Sus scrofa RIPK3 (Receptor-interacting serine/threonine kinase 3) [F1SGQ6]

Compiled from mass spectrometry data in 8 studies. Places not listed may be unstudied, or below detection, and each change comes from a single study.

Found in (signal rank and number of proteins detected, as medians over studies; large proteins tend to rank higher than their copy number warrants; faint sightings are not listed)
- artery; #150 of 2100 (1 study)
- liver; #2500 of 5600 (1 study)
- duodenum; #2100 of 3500 (1 study)
- lung upper lobe; #2000 of 2900 (1 study)
- lung; #2900 of 6100 (1 study)
- lung lower lobe; #2200 of 3200 (1 study)
- pancreatic ductal organoids; #4100 of 8300 (1 study)
- endometrium; #3300 of 5100 (1 study)
- pancreas; #3900 of 6000 (1 study)

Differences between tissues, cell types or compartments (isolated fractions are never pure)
- jejunum vs proximal colon — gastrointestinal mucus of adult pig — 1.6× higher (n=3)